# CELE_Y38F2AR.9 Protein transport protein Sec61 subunit beta, Caenorhabditis elegans

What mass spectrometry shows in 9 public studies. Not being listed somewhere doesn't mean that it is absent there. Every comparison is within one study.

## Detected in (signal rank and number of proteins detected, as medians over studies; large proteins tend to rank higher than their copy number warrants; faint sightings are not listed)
whole body	#310 of 5100 (3 studies, 290 to 410)
larva	#510 of 3300 (1 study)
young adult	#950 of 5400 (1 study)
dauer larva	#750 of 3100 (1 study)
germline	#370 of 720 (1 study)
whole organism	#1000 of 4100 (2 studies, 1000 to 1100)

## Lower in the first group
UV-B (60 mJ/cm2, 6 h) vs mock treatment, in whole L1 larvae of Caenorhabditis elegans (wild type N2): 3.2x (n=5)
UV-B (60 mJ/cm2, 6 h) vs mock treatment, in whole L1 larvae of Caenorhabditis elegans lin-52(n771) mutants: 3.6x (n=5)
day 5 vs day 1 of adulthood, wild type, in whole adult C. elegans worms: 1.7x (n=4)
day 15 vs day 1 of adulthood, wild type, in whole adult C. elegans worms: 1.8x (n=4)
adult day 12 vs adult day 2, both control RNAi, in whole adult Caenorhabditis elegans worms fed E. coli HT115: 1.8x (n=5)